Title: Protein content of human skeletal muscle biopsies from titinopathy patients and controls (1 to 178 of 1431)

Skeletal muscle biopsies were taken from French patients with titinopathies, disorders caused by mutations in the gene for titin, the giant elastic protein that spans half of each sarcomere. The patients showed either arthrogryposis (joint contractures present from birth) or a myofibrillar myopathy, and biopsies from control individuals were taken alongside. Here all biopsies are pooled to describe what this muscle contains overall.

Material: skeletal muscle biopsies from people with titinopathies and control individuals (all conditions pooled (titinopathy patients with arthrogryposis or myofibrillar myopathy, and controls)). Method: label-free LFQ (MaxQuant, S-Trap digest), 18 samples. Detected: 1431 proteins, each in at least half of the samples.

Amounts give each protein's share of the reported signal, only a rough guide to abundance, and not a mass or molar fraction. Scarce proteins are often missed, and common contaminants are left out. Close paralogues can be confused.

{"symbol": "MYH7", "name": "Myosin-7", "share (%)": 7.4, "detected_in": "18/18"}
{"symbol": "CKM", "name": "Creatine kinase M-type", "share (%)": 5.5, "detected_in": "18/18"}
{"symbol": "MB", "name": "Myoglobin", "share (%)": 5.1, "detected_in": "18/18"}
{"symbol": "HBA1", "name": "Hemoglobin subunit alpha", "share (%)": 4.7, "detected_in": "18/18"}
{"symbol": "CA3", "name": "Carbonic anhydrase 3", "share (%)": 4, "detected_in": "18/18"}
{"symbol": "HBB", "name": "Hemoglobin subunit beta", "share (%)": 3.2, "detected_in": "18/18"}
{"symbol": "ALB", "name": "Albumin", "share (%)": 3.2, "detected_in": "18/18"}
{"symbol": "MYH2", "name": "Myosin-2", "share (%)": 2.7, "detected_in": "18/18"}
{"symbol": "ACTA1", "name": "Actin, alpha skeletal muscle", "share (%)": 2.6, "detected_in": "18/18"}
{"symbol": "MYL3", "name": "Myosin light chain 3", "share (%)": 2.6, "detected_in": "18/18"}
{"symbol": "MYL2", "name": "Myosin regulatory light chain 2, ventricular/cardiac muscle isoform", "share (%)": 2.1, "detected_in": "18/18"}
{"symbol": "GAPDH", "name": "Glyceraldehyde-3-phosphate dehydrogenase", "share (%)": 1.9, "detected_in": "18/18"}
{"symbol": "MYL1", "name": "Myosin light chain 1/3, skeletal muscle isoform", "share (%)": 1.7, "detected_in": "18/18"}
{"symbol": "ALDOA", "name": "Fructose-bisphosphate aldolase A", "share (%)": 1.5, "detected_in": "18/18"}
{"symbol": "ACTN2", "name": "Alpha-actinin-2", "share (%)": 1.4, "detected_in": "18/18"}
{"symbol": "FHL1", "name": "Four and a half LIM domains protein 1", "share (%)": 1.4, "detected_in": "18/18"}
{"symbol": "MYL11", "name": "Myosin regulatory light chain 11", "share (%)": 1.4, "detected_in": "18/18"}
{"symbol": "TNNT1", "name": "Troponin T, slow skeletal muscle", "share (%)": 1.3, "detected_in": "18/18"}
{"symbol": "CASQ1", "name": "Calsequestrin-1", "share (%)": 1.2, "detected_in": "18/18"}
{"symbol": "ENO3", "name": "Beta-enolase", "share (%)": 0.91, "detected_in": "18/18"}
{"symbol": "TNNI1", "name": "Troponin I, slow skeletal muscle", "share (%)": 0.82, "detected_in": "18/18"}
{"symbol": "TNNT3", "name": "Troponin T, fast skeletal muscle", "share (%)": 0.77, "detected_in": "18/18"}
{"symbol": "CRYAB", "name": "Alpha-crystallin B chain", "share (%)": 0.73, "detected_in": "18/18"}
{"symbol": "TPM3", "name": "Tropomyosin alpha-3 chain", "share (%)": 0.73, "detected_in": "18/18"}
{"symbol": "COL1A1", "name": "Collagen alpha-1(I) chain", "share (%)": 0.7, "detected_in": "18/18"}
{"symbol": "TPI1", "name": "Triosephosphate isomerase", "share (%)": 0.66, "detected_in": "18/18"}
{"symbol": "MYBPC1", "name": "Myosin-binding protein C, slow-type", "share (%)": 0.65, "detected_in": "18/18"}
{"symbol": "HSPB1", "name": "Heat shock protein beta-1", "share (%)": 0.6, "detected_in": "18/18"}
{"symbol": "MYL6B", "name": "Myosin light chain 6B", "share (%)": 0.55, "detected_in": "18/18"}
{"symbol": "TPM2", "name": "Tropomyosin beta chain", "share (%)": 0.53, "detected_in": "18/18"}
{"symbol": "TTN", "name": "Titin", "share (%)": 0.52, "detected_in": "18/18"}
{"symbol": "DES", "name": "Desmin", "share (%)": 0.51, "detected_in": "18/18"}
{"symbol": "TPM1", "name": "Tropomyosin alpha-1 chain", "share (%)": 0.5, "detected_in": "18/18"}
{"symbol": "MYL5", "name": "Myosin light chain 5", "share (%)": 0.47, "detected_in": "18/18"}
{"symbol": "AK1", "name": "Adenylate kinase isoenzyme 1", "share (%)": 0.45, "detected_in": "18/18"}
{"symbol": "ATP5F1B", "name": "ATP synthase F(1) complex subunit beta, mitochondrial", "share (%)": 0.44, "detected_in": "18/18"}
{"symbol": "ACTN4", "name": "Alpha-actinin-4", "share (%)": 0.42, "detected_in": "18/18"}
{"symbol": "MYOZ1", "name": "Myozenin-1", "share (%)": 0.4, "detected_in": "18/18"}
{"symbol": "PYGM", "name": "Glycogen phosphorylase, muscle form", "share (%)": 0.4, "detected_in": "18/18"}
{"symbol": "FABP3", "name": "Fatty acid-binding protein, heart", "share (%)": 0.39, "detected_in": "18/18"}
{"symbol": "NEB", "name": "Nebulin", "share (%)": 0.38, "detected_in": "18/18"}
{"symbol": "PKM", "name": "Pyruvate kinase PKM", "share (%)": 0.35, "detected_in": "18/18"}
{"symbol": "PEBP1", "name": "Phosphatidylethanolamine-binding protein 1", "share (%)": 0.34, "detected_in": "18/18"}
{"symbol": "FLNC", "name": "Filamin-C", "share (%)": 0.33, "detected_in": "18/18"}
{"symbol": "MYH1", "name": "Myosin-1", "share (%)": 0.33, "detected_in": "18/18"}
{"symbol": "LDB3", "name": "LIM domain-binding protein 3", "share (%)": 0.32, "detected_in": "18/18"}
{"symbol": "PDLIM5", "name": "PDZ and LIM domain protein 5", "share (%)": 0.31, "detected_in": "18/18"}
{"symbol": "ATP5F1A", "name": "ATP synthase F(1) complex subunit alpha, mitochondrial", "share (%)": 0.3, "detected_in": "18/18"}
{"symbol": "TNNI2", "name": "Troponin I, fast skeletal muscle", "share (%)": 0.3, "detected_in": "18/18"}
{"symbol": "EEF1A2", "name": "Elongation factor 1-alpha 2", "share (%)": 0.3, "detected_in": "18/18"}
{"symbol": "COL1A2", "name": "Collagen alpha-2(I) chain", "share (%)": 0.29, "detected_in": "18/18"}
{"symbol": "MDH2", "name": "Malate dehydrogenase, mitochondrial", "share (%)": 0.28, "detected_in": "18/18"}
{"symbol": "CFL2", "name": "Cofilin-2", "share (%)": 0.27, "detected_in": "18/18"}
{"symbol": "PGAM2", "name": "Phosphoglycerate mutase 2", "share (%)": 0.27, "detected_in": "18/18"}
{"symbol": "COL6A3", "name": "Collagen alpha-3(VI) chain", "share (%)": 0.27, "detected_in": "18/18"}
{"symbol": "KLHL41", "name": "Kelch-like protein 41", "share (%)": 0.26, "detected_in": "18/18"}
{"symbol": "MYOM2", "name": "Myomesin-2", "share (%)": 0.26, "detected_in": "18/18"}
{"symbol": "PGK1", "name": "Phosphoglycerate kinase 1", "share (%)": 0.24, "detected_in": "18/18"}
{"symbol": "TNC", "name": "Tenascin", "share (%)": 0.22, "detected_in": "18/18"}
{"symbol": "PRDX2", "name": "Peroxiredoxin-2", "share (%)": 0.22, "detected_in": "18/18"}
{"symbol": "ATP2A1", "name": "Sarcoplasmic/endoplasmic reticulum calcium ATPase 1", "share (%)": 0.22, "detected_in": "18/18"}
{"symbol": "PDLIM3", "name": "PDZ and LIM domain protein 3", "share (%)": 0.21, "detected_in": "18/18"}
{"symbol": "ATP2A2", "name": "Sarcoplasmic/endoplasmic reticulum calcium ATPase 2", "share (%)": 0.21, "detected_in": "18/18"}
{"symbol": "CA1", "name": "Carbonic anhydrase 1", "share (%)": 0.21, "detected_in": "17/18"}
{"symbol": "LDHA", "name": "L-lactate dehydrogenase A chain", "share (%)": 0.19, "detected_in": "18/18"}
{"symbol": "LMOD2", "name": "Leiomodin-2", "share (%)": 0.19, "detected_in": "18/18"}
{"symbol": "IGHG1", "name": "Immunoglobulin heavy constant gamma 1", "share (%)": 0.19, "detected_in": "18/18"}
{"symbol": "UQCRB", "name": "Cytochrome b-c1 complex subunit 7", "share (%)": 0.18, "detected_in": "18/18"}
{"symbol": "BIN1", "name": "Myc box-dependent-interacting protein 1", "share (%)": 0.18, "detected_in": "18/18"}
{"symbol": "IDH2", "name": "Isocitrate dehydrogenase [NADP], mitochondrial", "share (%)": 0.18, "detected_in": "18/18"}
{"symbol": "CASQ2", "name": "Calsequestrin-2", "share (%)": 0.17, "detected_in": "18/18"}
{"symbol": "MYOT", "name": "Myotilin", "share (%)": 0.17, "detected_in": "18/18"}
{"symbol": "APOBEC2", "name": "C->U-editing enzyme APOBEC-2", "share (%)": 0.16, "detected_in": "18/18"}
{"symbol": "CS", "name": "Citrate synthase, mitochondrial", "share (%)": 0.16, "detected_in": "18/18"}
{"symbol": "GOT1", "name": "Aspartate aminotransferase, cytoplasmic", "share (%)": 0.16, "detected_in": "18/18"}
{"symbol": "MDH1", "name": "Malate dehydrogenase, cytoplasmic", "share (%)": 0.16, "detected_in": "18/18"}
{"symbol": "COL6A1", "name": "Collagen alpha-1(VI) chain", "share (%)": 0.16, "detected_in": "18/18"}
{"symbol": "H4C1", "name": "Histone H4", "share (%)": 0.16, "detected_in": "18/18"}
{"symbol": "TMOD4", "name": "Tropomodulin-4", "share (%)": 0.16, "detected_in": "18/18"}
{"symbol": "CKMT2", "name": "Creatine kinase S-type, mitochondrial", "share (%)": 0.15, "detected_in": "18/18"}
{"symbol": "ENO1", "name": "Alpha-enolase", "share (%)": 0.14, "detected_in": "18/18"}
{"symbol": "SLC25A4", "name": "ADP/ATP translocase 1", "share (%)": 0.14, "detected_in": "18/18"}
{"symbol": "LDHB", "name": "L-lactate dehydrogenase B chain", "share (%)": 0.14, "detected_in": "18/18"}
{"symbol": "ALDOC", "name": "Fructose-bisphosphate aldolase C", "share (%)": 0.14, "detected_in": "18/18"}
{"symbol": "SRL", "name": "Sarcalumenin", "share (%)": 0.14, "detected_in": "18/18"}
{"symbol": "RPS27A/UBA52/UBB/…", "name": "Ubiquitin-ribosomal protein eS31 fusion protein", "share (%)": 0.14, "detected_in": "18/18"}
{"symbol": "CSRP3", "name": "Cysteine and glycine-rich protein 3", "share (%)": 0.13, "detected_in": "18/18"}
{"symbol": "LGALS1", "name": "Galectin-1", "share (%)": 0.13, "detected_in": "18/18"}
{"symbol": "UQCRC2", "name": "Cytochrome b-c1 complex subunit 2, mitochondrial", "share (%)": 0.13, "detected_in": "18/18"}
{"symbol": "VDAC1", "name": "Non-selective voltage-gated ion channel VDAC1", "share (%)": 0.13, "detected_in": "18/18"}
{"symbol": "ANXA6", "name": "Annexin A6", "share (%)": 0.13, "detected_in": "18/18"}
{"symbol": "HBD", "name": "Hemoglobin subunit delta", "share (%)": 0.12, "detected_in": "18/18"}
{"symbol": "OBSCN", "name": "Obscurin", "share (%)": 0.12, "detected_in": "18/18"}
{"symbol": "GOT2", "name": "Aspartate aminotransferase, mitochondrial", "share (%)": 0.12, "detected_in": "18/18"}
{"symbol": "H2AC20/H2AC18", "name": "Histone H2A type 2-C", "share (%)": 0.12, "detected_in": "18/18"}
{"symbol": "CYCS", "name": "Cytochrome c", "share (%)": 0.12, "detected_in": "18/18"}
{"symbol": "PGM1", "name": "Phosphoglucomutase-1", "share (%)": 0.12, "detected_in": "18/18"}
{"symbol": "ACO2", "name": "Aconitate hydratase, mitochondrial", "share (%)": 0.11, "detected_in": "18/18"}
{"symbol": "ACAT1", "name": "Acetyl-CoA acetyltransferase, mitochondrial", "share (%)": 0.11, "detected_in": "18/18"}
{"symbol": "IGKC", "name": "Immunoglobulin kappa constant", "share (%)": 0.11, "detected_in": "18/18"}
{"symbol": "COL3A1", "name": "Collagen alpha-1(III) chain", "share (%)": 0.11, "detected_in": "18/18"}
{"symbol": "HADH", "name": "Hydroxyacyl-coenzyme A dehydrogenase, mitochondrial", "share (%)": 0.11, "detected_in": "18/18"}
{"symbol": "TF", "name": "Serotransferrin", "share (%)": 0.11, "detected_in": "18/18"}
{"symbol": "HADHA", "name": "Trifunctional enzyme subunit alpha, mitochondrial", "share (%)": 0.11, "detected_in": "18/18"}
{"symbol": "SOD1", "name": "Superoxide dismutase [Cu-Zn]", "share (%)": 0.11, "detected_in": "18/18"}
{"symbol": "MYOM3", "name": "Myomesin-3", "share (%)": 0.11, "detected_in": "18/18"}
{"symbol": "GSTM2", "name": "Glutathione S-transferase Mu 2", "share (%)": 0.11, "detected_in": "18/18"}
{"symbol": "MYOM1", "name": "Myomesin-1", "share (%)": 0.1, "detected_in": "18/18"}
{"symbol": "MYH6", "name": "Myosin-6", "share (%)": 0.1, "detected_in": "17/18"}
{"symbol": "CKB", "name": "Creatine kinase B-type", "share (%)": 0.1, "detected_in": "18/18"}
{"symbol": "UQCRC1", "name": "Cytochrome b-c1 complex subunit 1, mitochondrial", "share (%)": 0.1, "detected_in": "18/18"}
{"symbol": "ANXA2/ANXA2P2", "name": "Annexin A2", "share (%)": 0.1, "detected_in": "18/18"}
{"symbol": "OGN", "name": "Mimecan", "share (%)": 0.098, "detected_in": "18/18"}
{"symbol": "VIM", "name": "Vimentin", "share (%)": 0.097, "detected_in": "18/18"}
{"symbol": "HSPB7", "name": "Heat shock protein beta-7", "share (%)": 0.096, "detected_in": "18/18"}
{"symbol": "TRIM72", "name": "Tripartite motif-containing protein 72", "share (%)": 0.095, "detected_in": "18/18"}
{"symbol": "PARK7", "name": "Parkinson disease protein 7", "share (%)": 0.094, "detected_in": "18/18"}
{"symbol": "COL6A2", "name": "Collagen alpha-2(VI) chain", "share (%)": 0.094, "detected_in": "18/18"}
{"symbol": "PFKM", "name": "ATP-dependent 6-phosphofructokinase, muscle type", "share (%)": 0.091, "detected_in": "18/18"}
{"symbol": "PLEC", "name": "Plectin", "share (%)": 0.091, "detected_in": "18/18"}
{"symbol": "TUBA4A", "name": "Tubulin alpha-4A chain", "share (%)": 0.091, "detected_in": "18/18"}
{"symbol": "MLH3", "name": "DNA mismatch repair protein Mlh3", "share (%)": 0.091, "detected_in": "17/18"}
{"symbol": "MTHFD1", "name": "C-1-tetrahydrofolate synthase, cytoplasmic", "share (%)": 0.091, "detected_in": "18/18"}
{"symbol": "DCN", "name": "Decorin", "share (%)": 0.09, "detected_in": "18/18"}
{"symbol": "HSPA8", "name": "Heat shock cognate 71 kDa protein", "share (%)": 0.089, "detected_in": "18/18"}
{"symbol": "YWHAG", "name": "14-3-3 protein gamma", "share (%)": 0.089, "detected_in": "18/18"}
{"symbol": "TMEM43", "name": "Transmembrane protein 43", "share (%)": 0.089, "detected_in": "17/18"}
{"symbol": "AKR1B1", "name": "Aldo-keto reductase family 1 member B1", "share (%)": 0.089, "detected_in": "18/18"}
{"symbol": "SERPINA1", "name": "Alpha-1-antitrypsin", "share (%)": 0.088, "detected_in": "18/18"}
{"symbol": "MT-CO2", "name": "Cytochrome c oxidase subunit 2", "share (%)": 0.088, "detected_in": "18/18"}
{"symbol": "ANKRD2", "name": "Ankyrin repeat domain-containing protein 2", "share (%)": 0.088, "detected_in": "18/18"}
{"symbol": "FGG", "name": "Fibrinogen gamma chain", "share (%)": 0.088, "detected_in": "18/18"}
{"symbol": "HSPB6", "name": "Heat shock protein beta-6", "share (%)": 0.087, "detected_in": "18/18"}
{"symbol": "UGP2", "name": "UTP--glucose-1-phosphate uridylyltransferase", "share (%)": 0.087, "detected_in": "18/18"}
{"symbol": "HSPB2", "name": "Heat shock protein beta-2", "share (%)": 0.087, "detected_in": "18/18"}
{"symbol": "HSPA1B/HSPA1A", "name": "Heat shock 70 kDa protein 1B", "share (%)": 0.084, "detected_in": "18/18"}
{"symbol": "GPI", "name": "Glucose-6-phosphate isomerase", "share (%)": 0.082, "detected_in": "18/18"}
{"symbol": "HADHB", "name": "Trifunctional enzyme subunit beta, mitochondrial", "share (%)": 0.082, "detected_in": "18/18"}
{"symbol": "GYS1", "name": "Glycogen [starch] synthase, muscle", "share (%)": 0.08, "detected_in": "18/18"}
{"symbol": "PRDX6", "name": "Peroxiredoxin-6", "share (%)": 0.08, "detected_in": "18/18"}
{"symbol": "MGST3", "name": "Glutathione S-transferase 3, mitochondrial", "share (%)": 0.078, "detected_in": "18/18"}
{"symbol": "GSTP1", "name": "Glutathione S-transferase P", "share (%)": 0.078, "detected_in": "18/18"}
{"symbol": "DDAH1", "name": "N(G),N(G)-dimethylarginine dimethylaminohydrolase 1", "share (%)": 0.078, "detected_in": "18/18"}
{"symbol": "VDAC3", "name": "Non-selective voltage-gated ion channel VDAC3", "share (%)": 0.078, "detected_in": "18/18"}
{"symbol": "TNNC1", "name": "Troponin C, slow skeletal and cardiac muscles", "share (%)": 0.078, "detected_in": "17/18"}
{"symbol": "PCMT1", "name": "Protein-L-isoaspartate(D-aspartate) O-methyltransferase", "share (%)": 0.076, "detected_in": "18/18"}
{"symbol": "SLC25A3", "name": "Solute carrier family 25 member 3", "share (%)": 0.075, "detected_in": "18/18"}
{"symbol": "VDAC2", "name": "Non-selective voltage-gated ion channel VDAC2", "share (%)": 0.075, "detected_in": "18/18"}
{"symbol": "SOD2", "name": "Superoxide dismutase [Mn], mitochondrial", "share (%)": 0.074, "detected_in": "18/18"}
{"symbol": "MYOZ2", "name": "Myozenin-2", "share (%)": 0.073, "detected_in": "18/18"}
{"symbol": "COX4I1", "name": "Cytochrome c oxidase subunit 4 isoform 1, mitochondrial", "share (%)": 0.073, "detected_in": "18/18"}
{"symbol": "FH", "name": "Fumarate hydratase, mitochondrial", "share (%)": 0.072, "detected_in": "18/18"}
{"symbol": "PRDX1", "name": "Peroxiredoxin-1", "share (%)": 0.071, "detected_in": "18/18"}
{"symbol": "PADI2", "name": "Protein-arginine deiminase type-2", "share (%)": 0.07, "detected_in": "18/18"}
{"symbol": "SYNPO2", "name": "Synaptopodin-2", "share (%)": 0.069, "detected_in": "18/18"}
{"symbol": "ANXA5", "name": "Annexin A5", "share (%)": 0.069, "detected_in": "18/18"}
{"symbol": "ACTN1", "name": "Alpha-actinin-1", "share (%)": 0.068, "detected_in": "18/18"}
{"symbol": "IGHG2", "name": "Immunoglobulin heavy constant gamma 2", "share (%)": 0.068, "detected_in": "18/18"}
{"symbol": "PLIN4", "name": "Perilipin-4", "share (%)": 0.068, "detected_in": "17/18"}
{"symbol": "GPD1", "name": "Glycerol-3-phosphate dehydrogenase [NAD(+)], cytoplasmic", "share (%)": 0.068, "detected_in": "18/18"}
{"symbol": "AGL", "name": "Glycogen debranching enzyme", "share (%)": 0.067, "detected_in": "18/18"}
{"symbol": "ACTN3", "name": "Alpha-actinin-3", "share (%)": 0.065, "detected_in": "16/18"}
{"symbol": "POSTN", "name": "Periostin", "share (%)": 0.063, "detected_in": "18/18"}
{"symbol": "ACADVL", "name": "Very long-chain specific acyl-CoA dehydrogenase, mitochondrial", "share (%)": 0.062, "detected_in": "18/18"}
{"symbol": "ATP5F1C", "name": "ATP synthase F(1) complex subunit gamma, mitochondrial", "share (%)": 0.061, "detected_in": "18/18"}
{"symbol": "FGB", "name": "Fibrinogen beta chain", "share (%)": 0.06, "detected_in": "18/18"}
{"symbol": "FGA", "name": "Fibrinogen alpha chain", "share (%)": 0.06, "detected_in": "18/18"}
{"symbol": "APOA1", "name": "Apolipoprotein A-I", "share (%)": 0.06, "detected_in": "18/18"}
{"symbol": "NDUFA10", "name": "NADH dehydrogenase [ubiquinone] 1 alpha subcomplex subunit 10, mitochondrial", "share (%)": 0.06, "detected_in": "18/18"}
{"symbol": "CYB5R3", "name": "NADH-cytochrome b5 reductase 3", "share (%)": 0.058, "detected_in": "18/18"}
{"symbol": "LUM", "name": "Lumican", "share (%)": 0.057, "detected_in": "18/18"}
{"symbol": "SLC25A6", "name": "ADP/ATP translocase 3", "share (%)": 0.056, "detected_in": "18/18"}
{"symbol": "PRKAA2", "name": "5'-AMP-activated protein kinase catalytic subunit alpha-2", "share (%)": 0.056, "detected_in": "18/18"}
{"symbol": "ATP5PO", "name": "ATP synthase peripheral stalk subunit OSCP, mitochondrial", "share (%)": 0.055, "detected_in": "18/18"}
{"symbol": "CA2", "name": "Carbonic anhydrase 2", "share (%)": 0.055, "detected_in": "18/18"}
{"symbol": "SYPL2", "name": "Synaptophysin-like protein 2", "share (%)": 0.055, "detected_in": "18/18"}
{"symbol": "PDGFRB", "name": "Platelet-derived growth factor receptor beta", "share (%)": 0.054, "detected_in": "18/18"}
{"symbol": "LAMC1", "name": "Laminin subunit gamma-1", "share (%)": 0.054, "detected_in": "18/18"}

Sarcomeric and energy-buffering proteins lead, with slow-fibre isoforms such as myosin-7, slow troponins T and I and myosin light chain 3 ranking alongside fast-fibre myosin-2 and glycolytic enzymes. Haemoglobin and albumin come from blood held in the biopsy. Titin itself is detected, but because patients with two different phenotypes and controls are combined, the ranking describes a mixture rather than diseased or healthy muscle alone.